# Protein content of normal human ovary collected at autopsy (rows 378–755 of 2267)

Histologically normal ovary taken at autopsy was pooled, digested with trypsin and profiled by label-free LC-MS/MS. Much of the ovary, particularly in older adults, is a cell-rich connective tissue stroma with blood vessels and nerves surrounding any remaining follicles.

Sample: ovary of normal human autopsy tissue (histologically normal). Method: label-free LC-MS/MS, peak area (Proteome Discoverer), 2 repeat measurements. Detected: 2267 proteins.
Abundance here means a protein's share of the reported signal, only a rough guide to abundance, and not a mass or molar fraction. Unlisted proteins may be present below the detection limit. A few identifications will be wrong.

WDR1 (WD repeat-containing protein 1): 220 ppm; GDI2 (Rab GDP dissociation inhibitor beta): 220 ppm; MACROH2A2 (Core histone macro-H2A.2): 220 ppm; AKR1A1 (Aldo-keto reductase family 1 member A1): 220 ppm; RPL19 (Large ribosomal subunit protein eL19): 220 ppm; RPL7 (Large ribosomal subunit protein uL30): 210 ppm; CCN5 (CCN family member 5): 210 ppm; RPS4X (Small ribosomal subunit protein eS4, X isoform): 210 ppm; GNAO1 (Guanine nucleotide-binding protein G(o) subunit alpha): 210 ppm; GNAI2 (Guanine nucleotide-binding protein G(i) subunit alpha-2): 210 ppm; TKT (Transketolase): 210 ppm; MFAP4 (Microfibril-associated glycoprotein 4): 210 ppm; PTBP1 (Polypyrimidine tract-binding protein 1): 210 ppm; RPL24 (Large ribosomal subunit protein eL24): 210 ppm; NUTF2 (Nuclear transport factor 2): 210 ppm; HNRNPH1 (Heterogeneous nuclear ribonucleoprotein H): 210 ppm; IGHV3-9 (Immunoglobulin heavy variable 3-9): 210 ppm; CFI (Complement factor I): 210 ppm; NPM1 (Nucleophosmin): 210 ppm; COL18A1 (Collagen alpha-1(XVIII) chain): 210 ppm; RPS13 (Small ribosomal subunit protein uS15): 210 ppm; P4HB (Protein disulfide-isomerase): 210 ppm; PDIA6 (Protein disulfide-isomerase A6): 200 ppm; CYB5A (Cytochrome b5): 200 ppm; ANXA4 (Annexin A4): 200 ppm.
APEX1 (DNA repair nuclease/redox regulator APEX1): 200 ppm; RPS6 (Small ribosomal subunit protein eS6): 200 ppm; RPL23A (Large ribosomal subunit protein uL23): 200 ppm; HNRNPA1 (Heterogeneous nuclear ribonucleoprotein A1): 200 ppm; RAB5B (Ras-related protein Rab-5B): 200 ppm; RPL13 (Large ribosomal subunit protein eL13): 200 ppm; RAB5C (Ras-related protein Rab-5C): 200 ppm; NME1 (Nucleoside diphosphate kinase A): 200 ppm; MSN (Moesin): 200 ppm; RPL8 (Large ribosomal subunit protein uL2): 200 ppm; C5 (Complement C5): 200 ppm; AOC3 (Amine oxidase [copper-containing] 3): 200 ppm; CAPN1 (Calpain-1 catalytic subunit): 190 ppm; SERPINF2 (Alpha-2-antiplasmin): 190 ppm; HNRNPH2 (Heterogeneous nuclear ribonucleoprotein H2): 190 ppm; BLVRB (Flavin reductase (NADPH)): 190 ppm; PRDX3 (Thioredoxin-dependent peroxide reductase, mitochondrial): 190 ppm; S100A11 (Protein S100-A11): 190 ppm; NME2 (Nucleoside diphosphate kinase B): 190 ppm; RPL12 (Large ribosomal subunit protein uL11): 190 ppm; PPIB (Peptidyl-prolyl cis-trans isomerase B): 190 ppm; LIFR (Leukemia inhibitory factor receptor): 190 ppm, detected in 1 of 2; LYZ (Lysozyme C): 190 ppm; PRKACB (cAMP-dependent protein kinase catalytic subunit beta): 190 ppm; PRDX4 (Peroxiredoxin-4): 190 ppm.
SERPINB6 (Serpin B6): 190 ppm; GANAB (Neutral alpha-glucosidase AB): 190 ppm; FSCN1 (Fascin): 190 ppm; ATP12A (Potassium-transporting ATPase alpha chain 2): 190 ppm; CAPZA2 (F-actin-capping protein subunit alpha-2): 190 ppm; RHOQ (Rho-related GTP-binding protein RhoQ): 190 ppm; VDAC1 (Non-selective voltage-gated ion channel VDAC1): 190 ppm; CBR3 (Carbonyl reductase [NADPH] 3): 190 ppm; XRCC5 (X-ray repair cross-complementing protein 5): 190 ppm; MYL12A (Myosin regulatory light chain 12A): 190 ppm; EIF4A1 (Eukaryotic initiation factor 4A-I): 190 ppm; EIF4A2 (Eukaryotic initiation factor 4A-II): 190 ppm; RPS15A (Small ribosomal subunit protein uS8): 180 ppm; GPX3 (Glutathione peroxidase 3): 180 ppm; PCYOX1 (Prenylcysteine oxidase 1): 180 ppm; CAPNS2 (Calpain small subunit 2): 180 ppm; RPS25 (Small ribosomal subunit protein eS25): 180 ppm; RPS9 (Small ribosomal subunit protein uS4): 180 ppm; DDX39B (Spliceosome RNA helicase DDX39B): 180 ppm; TGFBI (Transforming growth factor-beta-induced protein ig-h3): 180 ppm; GNAI3 (Guanine nucleotide-binding protein G(i) subunit alpha-3): 180 ppm; AKAP12 (A-kinase anchor protein 12): 180 ppm; NME2P1 (Putative nucleoside diphosphate kinase): 180 ppm; GLUD1 (Glutamate dehydrogenase 1, mitochondrial): 180 ppm; SEPTIN7 (Septin-7): 180 ppm.
PRKCSH (Glucosidase 2 subunit beta): 180 ppm; EFEMP1 (EGF-containing fibulin-like extracellular matrix protein 1): 180 ppm; VDAC2 (Non-selective voltage-gated ion channel VDAC2): 170 ppm; RPS26 (Small ribosomal subunit protein eS26): 170 ppm; HSPE1 (10 kDa heat shock protein, mitochondrial): 170 ppm; IGHV5-10-1 (Immunoglobulin heavy variable 5-10-1): 170 ppm; GRHPR (Glyoxylate reductase/hydroxypyruvate reductase): 170 ppm; SOD3 (Extracellular superoxide dismutase [Cu-Zn]): 170 ppm; RPLP2 (Large ribosomal subunit protein P2): 170 ppm; AZGP1 (Zinc-alpha-2-glycoprotein): 170 ppm; EEF1G (Elongation factor 1-gamma): 170 ppm; IGHV5-51 (Immunoglobulin heavy variable 5-51): 170 ppm; SERPINH1 (Serpin H1): 170 ppm; ARF3 (ADP-ribosylation factor 3): 170 ppm; GLUD2 (Glutamate dehydrogenase 2, mitochondrial): 170 ppm; GNAI1 (Guanine nucleotide-binding protein G(i) subunit alpha-1): 170 ppm; PGLYRP2 (N-acetylmuramoyl-L-alanine amidase): 170 ppm; PGLS (6-phosphogluconolactonase): 170 ppm; MFGE8 (Lactadherin): 170 ppm; SH3BGRL (Adapter SH3BGRL): 160 ppm; C6 (Complement component C6): 160 ppm; CPXM2 (Inactive carboxypeptidase-like protein X2): 160 ppm; LGALS3 (Galectin-3): 160 ppm; CTSB (Cathepsin B): 160 ppm; CAPNS1 (Calpain small subunit 1): 160 ppm.
JCHAIN (Immunoglobulin J chain): 160 ppm; LTA4H (Leukotriene A-4 hydrolase): 160 ppm; RAB7A (Ras-related protein Rab-7a): 160 ppm; RPL18A (Large ribosomal subunit protein eL20): 160 ppm; RPL11 (Large ribosomal subunit protein uL5): 160 ppm; RPL3 (Large ribosomal subunit protein uL3): 160 ppm; RPS16 (Small ribosomal subunit protein uS9): 160 ppm; IGKV4-1 (Immunoglobulin kappa variable 4-1): 160 ppm; SLC25A3 (Solute carrier family 25 member 3): 160 ppm; ALDH1L1 (Cytosolic 10-formyltetrahydrofolate dehydrogenase): 160 ppm; GATM (Glycine amidinotransferase, mitochondrial): 160 ppm; HRG (Histidine-rich glycoprotein): 160 ppm; RPS27 (Small ribosomal subunit protein eS27): 160 ppm; RPS27L (Ribosomal protein eS27-like): 160 ppm; RPS7 (Small ribosomal subunit protein eS7): 150 ppm; PDIA4 (Protein disulfide-isomerase A4): 150 ppm; DDAH2 (Putative hydrolase DDAH2): 150 ppm; GPNMB (Transmembrane glycoprotein NMB): 150 ppm; RPL6 (Large ribosomal subunit protein eL6): 150 ppm; PURA (Transcriptional activator protein Pur-alpha): 150 ppm; TMPO (Lamina-associated polypeptide 2, isoforms beta/gamma): 150 ppm; SET (Protein SET): 150 ppm; RPN1 (Dolichyl-diphosphooligosaccharide--protein glycosyltransferase subunit 1): 150 ppm; PLIN3 (Perilipin-3): 150 ppm; GLOD4 (Glyoxalase domain-containing protein 4): 150 ppm.
TMSB4X (Thymosin beta-4): 150 ppm, detected in 1 of 2; CNDP2 (Cytosolic non-specific dipeptidase): 150 ppm; CMBL (Carboxymethylenebutenolidase homolog): 150 ppm; CAPZA1 (F-actin-capping protein subunit alpha-1): 150 ppm; BDH2 (Dehydrogenase/reductase SDR family member 6): 150 ppm; RPL7A (Large ribosomal subunit protein eL8): 150 ppm; SERPINA6 (Corticosteroid-binding globulin): 140 ppm; RPS20 (Small ribosomal subunit protein uS10): 140 ppm; RPS18 (Small ribosomal subunit protein uS13): 140 ppm; RBP4 (Retinol-binding protein 4): 140 ppm; FBLN1 (Fibulin-1): 140 ppm; HADH (Hydroxyacyl-coenzyme A dehydrogenase, mitochondrial): 140 ppm; ABHD14B (Putative protein-lysine deacylase ABHD14B): 140 ppm; HSPA9 (Stress-70 protein, mitochondrial): 140 ppm; CDC42 (Cell division control protein 42 homolog): 140 ppm; MAOA (Amine oxidase [flavin-containing] A): 140 ppm; UBE2N (Ubiquitin-conjugating enzyme E2 N): 140 ppm; IGHV3-72 (Immunoglobulin heavy variable 3-72): 140 ppm; HSPA12A (Heat shock 70 kDa protein 12A): 140 ppm; SUMO3 (Small ubiquitin-related modifier 3): 140 ppm; SUMO2 (Small ubiquitin-related modifier 2): 140 ppm; GNPDA2 (Glucosamine-6-phosphate deaminase 2): 140 ppm; MT-CO2 (Cytochrome c oxidase subunit 2): 140 ppm; PGRMC1 (Membrane-associated progesterone receptor component 1): 140 ppm; HNRNPR (Heterogeneous nuclear ribonucleoprotein R): 130 ppm.
HADHA (Trifunctional enzyme subunit alpha, mitochondrial): 130 ppm; PLEC (Plectin): 130 ppm; GSTO1 (Glutathione S-transferase omega-1): 130 ppm; PSMA4 (Proteasome subunit alpha type-4): 130 ppm; SRSF3 (Serine/arginine-rich splicing factor 3): 130 ppm; TMT1A (Thiol S-methyltransferase TMT1A): 130 ppm; LRG1 (Leucine-rich alpha-2-glycoprotein): 130 ppm; RPS21 (Small ribosomal subunit protein eS21): 130 ppm; RRAS (Ras-related protein R-Ras): 130 ppm; PGM1 (Phosphoglucomutase-1): 130 ppm; FKBP2 (Peptidyl-prolyl cis-trans isomerase FKBP2): 130 ppm; EPB41L2 (Band 4.1-like protein 2): 130 ppm; S100A10 (Protein S100-A10): 130 ppm; AHCY (Adenosylhomocysteinase): 130 ppm; CCT8 (T-complex protein 1 subunit theta): 130 ppm; APOD (Apolipoprotein D): 130 ppm; IGHV4-4 (Immunoglobulin heavy variable 4-4): 130 ppm; IGHV3-13 (Immunoglobulin heavy variable 3-13): 130 ppm; RNASE4 (Ribonuclease 4): 130 ppm; CCT4 (T-complex protein 1 subunit delta): 130 ppm; GSR (Glutathione reductase, mitochondrial): 130 ppm; DDX39A (ATP-dependent RNA helicase DDX39A): 120 ppm; PTGES3 (Prostaglandin E synthase 3): 120 ppm, detected in 1 of 2; PPP2R1A (Serine/threonine-protein phosphatase 2A 65 kDa regulatory subunit A alpha isoform): 120 ppm; CLEC3B (Tetranectin): 120 ppm.
SAA4 (Serum amyloid A-4 protein): 120 ppm; PEA15 (Astrocytic phosphoprotein PEA-15): 120 ppm; PGD (6-phosphogluconate dehydrogenase, decarboxylating): 120 ppm; TGM2 (Protein-glutamine gamma-glutamyltransferase 2): 120 ppm; RPL15 (Large ribosomal subunit protein eL15): 120 ppm; RPL17 (Large ribosomal subunit protein uL22): 120 ppm; HINT1 (Adenosine 5'-monophosphoramidase HINT1): 120 ppm; ALDH9A1 (4-trimethylaminobutyraldehyde dehydrogenase): 120 ppm; MYO1C (Unconventional myosin-Ic): 120 ppm; MXRA7 (Matrix-remodeling-associated protein 7): 120 ppm; FAU (Ubiquitin-like FUBI-ribosomal protein eS30 fusion protein): 120 ppm; AEBP1 (Adipocyte enhancer-binding protein 1): 120 ppm; TPP1 (Tripeptidyl-peptidase 1): 120 ppm; HADHB (Trifunctional enzyme subunit beta, mitochondrial): 120 ppm; SAR1B (Small COPII coat GTPase SAR1B): 120 ppm; RAB11B (Ras-related protein Rab-11B): 120 ppm; GNG12 (Guanine nucleotide-binding protein G(I)/G(S)/G(O) subunit gamma-12): 120 ppm; RPS14 (Small ribosomal subunit protein uS11): 120 ppm; KIT (Mast/stem cell growth factor receptor Kit): 120 ppm; HEBP2 (Heme-binding protein 2): 120 ppm; TXNDC5 (Thioredoxin domain-containing protein 5): 120 ppm; TLN2 (Talin-2): 120 ppm; MYLK (Myosin light chain kinase, smooth muscle): 110 ppm; SERPINA7 (Thyroxine-binding globulin): 110 ppm; RPL21 (Large ribosomal subunit protein eL21): 110 ppm.
RPL36AL (Ribosomal protein eL42-like): 110 ppm; IGKV1-6 (Immunoglobulin kappa variable 1-6): 110 ppm; EZR (Ezrin): 110 ppm; PHGDH (D-3-phosphoglycerate dehydrogenase): 110 ppm; VDAC3 (Non-selective voltage-gated ion channel VDAC3): 110 ppm; RPL27 (Large ribosomal subunit protein eL27): 110 ppm; RBMXL1 (RNA binding motif protein, X-linked-like-1): 110 ppm; IGHV6-1 (Immunoglobulin heavy variable 6-1): 110 ppm; ETFA (Electron transfer flavoprotein subunit alpha, mitochondrial): 110 ppm; MECP2 (Methyl-CpG-binding protein 2): 110 ppm; ARF5 (ADP-ribosylation factor 5): 110 ppm; SEPTIN14 (Septin-14): 110 ppm, detected in 1 of 2; RPL5 (Large ribosomal subunit protein uL18): 110 ppm; UGDH (UDP-glucose 6-dehydrogenase): 110 ppm; SRP9 (Signal recognition particle 9 kDa protein): 110 ppm; APMAP (Adipocyte plasma membrane-associated protein): 110 ppm; PPP1CB (Serine/threonine-protein phosphatase PP1-beta catalytic subunit): 110 ppm; CCT6A (T-complex protein 1 subunit zeta): 110 ppm; RAB2A (Ras-related protein Rab-2A): 110 ppm; RAB2B (Ras-related protein Rab-2B): 110 ppm; RPS5 (Small ribosomal subunit protein uS7): 110 ppm; RAP1BL (Ras-related protein Rap-1b-like protein): 110 ppm; SERPINA4 (Kallistatin): 110 ppm; LASP1 (LIM and SH3 domain protein 1): 110 ppm; BANF1 (Barrier-to-autointegration factor): 110 ppm.
RHOB (Rho-related GTP-binding protein RhoB): 110 ppm; PPP1CA (Serine/threonine-protein phosphatase PP1-alpha catalytic subunit): 110 ppm; PPP1CC (Serine/threonine-protein phosphatase PP1-gamma catalytic subunit): 110 ppm; DENR (Density-regulated protein): 110 ppm; DDOST (Dolichyl-diphosphooligosaccharide--protein glycosyltransferase 48 kDa subunit): 110 ppm; SRI (Sorcin): 110 ppm; CFHR1 (Complement factor H-related protein 1): 110 ppm; ERH (Enhancer of rudimentary homolog): 110 ppm; RHOG (Rho-related GTP-binding protein RhoG): 110 ppm; ATP5F1C (ATP synthase F(1) complex subunit gamma, mitochondrial): 110 ppm; SP100 (Nuclear autoantigen Sp-100): 110 ppm; EEF1D (Elongation factor 1-delta): 100 ppm; ARHGAP1 (Rho GTPase-activating protein 1): 100 ppm; HNRNPL (Heterogeneous nuclear ribonucleoprotein L): 100 ppm; FN1 (Fibronectin): 100 ppm; RPL10A (Large ribosomal subunit protein uL1): 100 ppm; ERLIN2 (Erlin-2): 100 ppm; PHB2 (Prohibitin-2): 100 ppm; CXCL12 (Stromal cell-derived factor 1): 100 ppm, detected in 1 of 2; EIF5A (Eukaryotic translation initiation factor 5A-1): 100 ppm; ERLIN1 (Erlin-1): 100 ppm; SURF4 (Surfeit locus protein 4): 100 ppm; NPEPPS (Puromycin-sensitive aminopeptidase): 100 ppm; PARVB (Beta-parvin): 100 ppm; RPN2 (Dolichyl-diphosphooligosaccharide--protein glycosyltransferase subunit 2): 100 ppm.
ARPC4 (Actin-related protein 2/3 complex subunit 4): 100 ppm; CAPN2 (Calpain-2 catalytic subunit): 100 ppm; IQGAP1 (Ras GTPase-activating-like protein IQGAP1): 99 ppm; RPL9 (Large ribosomal subunit protein uL6): 99 ppm; MPST (3-mercaptopyruvate sulfurtransferase): 99 ppm; HSD17B12 (Very-long-chain 3-oxoacyl-CoA reductase): 98 ppm; SNRPE (Small nuclear ribonucleoprotein E): 98 ppm; SERBP1 (SERPINE1 mRNA-binding protein 1): 97 ppm, detected in 1 of 2; ATP5PO (ATP synthase peripheral stalk subunit OSCP, mitochondrial): 97 ppm; NACA (Nascent polypeptide-associated complex subunit alpha, muscle-specific form): 97 ppm; MTPN (Myotrophin): 97 ppm; LTF (Lactotransferrin): 96 ppm; ASS1 (Argininosuccinate synthase): 96 ppm; BST2 (Bone marrow stromal antigen 2): 96 ppm; PODN (Podocan): 96 ppm; ARPC5 (Actin-related protein 2/3 complex subunit 5): 96 ppm; SFPQ (Splicing factor, proline- and glutamine-rich): 96 ppm; CLTCL1 (Clathrin heavy chain 2): 96 ppm; CAND1 (Cullin-associated NEDD8-dissociated protein 1): 95 ppm; TNXB (Tenascin-X): 95 ppm; PLS3 (Plastin-3): 95 ppm; STEAP3 (Metalloreductase STEAP3): 95 ppm, detected in 1 of 2; CCT3 (T-complex protein 1 subunit gamma): 95 ppm; RBMX (RNA-binding motif protein, X chromosome): 95 ppm; ADD1 (Alpha-adducin): 95 ppm.
HPCA (Neuron-specific calcium-binding protein hippocalcin): 95 ppm; HPCAL1 (Hippocalcin-like protein 1): 95 ppm; SNU13 (NHP2-like protein 1): 95 ppm; ACAT1 (Acetyl-CoA acetyltransferase, mitochondrial): 95 ppm; SNRPB (Small nuclear ribonucleoprotein-associated proteins B and B'): 94 ppm; TNS1 (Tensin-1): 94 ppm; ATP5MF (ATP synthase F(0) complex subunit f, mitochondrial): 94 ppm; CD47 (Leukocyte surface antigen CD47): 94 ppm; RPS11 (Small ribosomal subunit protein uS17): 94 ppm; SMC1A (Structural maintenance of chromosomes protein 1A): 94 ppm; STIP1 (Stress-induced-phosphoprotein 1): 94 ppm; SEPTIN10 (Septin-10): 93 ppm; RDX (Radixin): 93 ppm; RNPEP (Aminopeptidase B): 93 ppm; PRKAR2A (cAMP-dependent protein kinase type II-alpha regulatory subunit): 93 ppm; RRAS2 (Ras-related protein R-Ras2): 93 ppm; IGKV1-17 (Immunoglobulin kappa variable 1-17): 92 ppm; SSB (Lupus La protein): 92 ppm; GNPDA1 (Glucosamine-6-phosphate deaminase 1): 92 ppm; CAVIN2 (Caveolae-associated protein 2): 91 ppm; UBE2V2 (Ubiquitin-conjugating enzyme E2 variant 2): 91 ppm; UBE2V1 (Ubiquitin-conjugating enzyme E2 variant 1): 91 ppm; PSME1 (Proteasome activator complex subunit 1): 91 ppm; FERMT1 (Fermitin family homolog 1): 90 ppm; HNRNPA0 (Heterogeneous nuclear ribonucleoprotein A0): 90 ppm.
PSMA2 (Proteasome subunit alpha type-2): 90 ppm; ILF3 (Interleukin enhancer-binding factor 3): 89 ppm; ATP5F1D (ATP synthase F(1) complex subunit delta, mitochondrial): 89 ppm; NT5E (5'-nucleotidase): 88 ppm; RPL35 (Large ribosomal subunit protein uL29): 88 ppm; PSMB1 (Proteasome subunit beta type-1): 88 ppm; GCSH (Glycine cleavage system H protein, mitochondrial): 88 ppm; ANG (Angiogenin): 87 ppm; SNTB2 (Beta-2-syntrophin): 86 ppm; TMEM43 (Transmembrane protein 43): 86 ppm; SERPINB8 (Serpin B8): 86 ppm; ALDH6A1 (Methylmalonate-semialdehyde/malonate-semialdehyde dehydrogenase [acylating], mitochondrial): 85 ppm; ITGB1 (Integrin beta-1): 85 ppm; TUFM (Elongation factor Tu, mitochondrial): 85 ppm; NCALD (Neurocalcin-delta): 84 ppm; RBMXL2 (RNA-binding motif protein, X-linked-like-2): 84 ppm; STOM (Stomatin): 84 ppm; DBI (Acyl-CoA-binding protein): 83 ppm; SYNCRIP (Heterogeneous nuclear ribonucleoprotein Q): 83 ppm; ARL6IP5 (PRA1 family protein 3): 83 ppm; RANBP1 (Ran-specific GTPase-activating protein): 83 ppm; CD55 (Complement decay-accelerating factor): 83 ppm; HNRNPH3 (Heterogeneous nuclear ribonucleoprotein H3): 83 ppm; IGHV3-49 (Immunoglobulin heavy variable 3-49): 82 ppm; DYNLL2 (Dynein light chain 2, cytoplasmic): 82 ppm.
PGM5 (Phosphoglucomutase-like protein 5): 81 ppm; ACO1 (Cytoplasmic aconitate hydratase): 81 ppm; PHB1 (Prohibitin 1): 81 ppm; SEPTIN8 (Septin-8): 81 ppm; LANCL1 (Glutathione S-transferase LANCL1): 81 ppm; DDX17 (Probable ATP-dependent RNA helicase DDX17): 81 ppm; C8B (Complement component C8 beta chain): 81 ppm; RPS19 (Small ribosomal subunit protein eS19): 81 ppm; SKP1 (S-phase kinase-associated protein 1): 81 ppm; COMT (Catechol O-methyltransferase): 80 ppm; RAD23B (UV excision repair protein RAD23 homolog B): 80 ppm; HSPG2 (Basement membrane-specific heparan sulfate proteoglycan core protein): 80 ppm; ALAD (Delta-aminolevulinic acid dehydratase): 80 ppm; PPP2R1B (Serine/threonine-protein phosphatase 2A 65 kDa regulatory subunit A beta isoform): 80 ppm; NCAM1 (Neural cell adhesion molecule 1): 80 ppm; EHD1 (EH domain-containing protein 1): 80 ppm; SEC22B (Vesicle-trafficking protein SEC22b): 80 ppm; PAFAH1B2 (Platelet-activating factor acetylhydrolase IB subunit alpha2): 80 ppm; PFKL (ATP-dependent 6-phosphofructokinase, liver type): 80 ppm; QDPR (Dihydropteridine reductase): 79 ppm; C8A (Complement component C8 alpha chain): 79 ppm; RPL26 (Large ribosomal subunit protein uL24): 79 ppm; RPL26L1 (Ribosomal protein uL24-like): 79 ppm; PSMA7 (Proteasome subunit alpha type-7): 79 ppm; PDCD4 (Programmed cell death protein 4): 79 ppm.
SNCG (Gamma-synuclein): 78 ppm; PARVA (Alpha-parvin): 78 ppm; C1QBP (Complement component 1 Q subcomponent-binding protein, mitochondrial): 78 ppm; PON1 (Serum paraoxonase/arylesterase 1): 78 ppm; SEPTIN11 (Septin-11): 78 ppm; ARF4 (ADP-ribosylation factor 4): 78 ppm; NDRG2 (Protein NDRG2): 77 ppm; PPA2 (Inorganic pyrophosphatase 2, mitochondrial): 77 ppm; PPP2CA (Serine/threonine-protein phosphatase 2A catalytic subunit alpha isoform): 77 ppm; PPP2CB (Serine/threonine-protein phosphatase 2A catalytic subunit beta isoform): 77 ppm; UFM1 (Ubiquitin-fold modifier 1): 76 ppm; NDRG1 (Protein NDRG1): 76 ppm; ERP29 (Endoplasmic reticulum resident protein 29): 76 ppm; EEF1B2 (Elongation factor 1-beta): 76 ppm; DYNC1H1 (Cytoplasmic dynein 1 heavy chain 1): 76 ppm; PM20D2 (Xaa-Arg dipeptidase): 75 ppm; APRT (Adenine phosphoribosyltransferase): 75 ppm; TXNDC17 (Thioredoxin domain-containing protein 17): 75 ppm; PFKM (ATP-dependent 6-phosphofructokinase, muscle type): 75 ppm; PFN2 (Profilin-2): 75 ppm; DMBT1 (Scavenger receptor cysteine-rich domain-containing protein DMBT1): 75 ppm; NID1 (Nidogen-1): 75 ppm; DAD1 (Dolichyl-diphosphooligosaccharide--protein glycosyltransferase subunit DAD1): 74 ppm, detected in 1 of 2; IGKV1D-39 (Immunoglobulin kappa variable 1D-39): 74 ppm; IGKV1-12 (Immunoglobulin kappa variable 1-12): 74 ppm.
NIT2 (Omega-amidase NIT2): 74 ppm; PAFAH1B1 (Platelet-activating factor acetylhydrolase IB subunit beta): 74 ppm; SMS (Spermine synthase): 74 ppm.